S-Methylcysteine sulfoxide

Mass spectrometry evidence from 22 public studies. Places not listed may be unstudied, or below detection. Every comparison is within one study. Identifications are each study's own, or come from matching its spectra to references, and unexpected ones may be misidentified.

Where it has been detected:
blood plasma (Homo sapiens) | 11 studies
skeletal muscle (Bos taurus) | 2 studies
urine (Homo sapiens) | 2 studies
blood plasma (Mus musculus) | 2 studies
edible part (Allium cepa) | 1 study
edible part (Allium sativum) | 1 study
blood serum (Homo sapiens) | 1 study
blood serum (Homo sapiens with Plasmodium falciparum) | 1 study
cerebrospinal fluid (Homo sapiens) | 1 study
red blood cells (Homo sapiens) | 1 study
red blood cells (Homo sapiens with Babesia divergens) | 1 study
blood serum (Mus musculus) | 1 study
rumen fluid (Ovis aries) | 1 study
blood plasma (Rattus norvegicus) | 1 study

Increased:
db/db diabetic vs db/m control, both at night (ZT17) — EDTA blood plasma of 10-month-old male db/db mice vs EDTA blood plasma of 10-month-old male db/m mice — 8-fold (n=3)

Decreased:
obesity without neuropathy vs lean controls — blood plasma of obese adults vs blood plasma of lean adults without neuropathy — 1.7-fold (n=43)
high-dose glucagon infusion 4 h vs before infusion — blood plasma of healthy adults with overweight or obesity — 1.6-fold (n=10)
high-dose glucagon infusion 71 h vs before infusion — blood plasma of healthy adults with overweight or obesity — 2.5-fold (n=10)
low-dose glucagon vs placebo, both at 71 h of infusion — blood plasma of healthy adults with overweight or obesity — 1.9-fold (n=10)
high-dose glucagon vs placebo, both at 71 h of infusion — blood plasma of healthy adults with overweight or obesity — 3.4-fold (n=10)
melioidosis vs Escherichia coli infection — blood plasma of adult patients hospitalized with suspected infection and control participants — 1.8-fold (n=22)
Babesia divergens infection vs uninfected — human A+ erythrocyte cultures (pellets) — 1.7-fold (n=5)
pasture-finished vs grain-finished — cooked pectoralis profundus muscle of Black Angus cattle — 2.3-fold (n=18)